**Sus scrofa THUMP domain containing 3 (THUMPD3)**

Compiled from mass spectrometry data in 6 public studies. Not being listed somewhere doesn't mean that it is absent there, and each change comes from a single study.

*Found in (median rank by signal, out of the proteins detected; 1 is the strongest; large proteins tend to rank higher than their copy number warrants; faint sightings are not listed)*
• pancreas [#2200 of 6500 (2 studies, 2100 to 2400)]
• pancreatic ductal organoids [#3200 of 8300 (1 study)]
• pituitary gland [#3000 of 6400 (1 study)]
• cecum [#2200 of 3500 (1 study)]
• anterior pituitary cells [#3700 of 6400 (1 study)]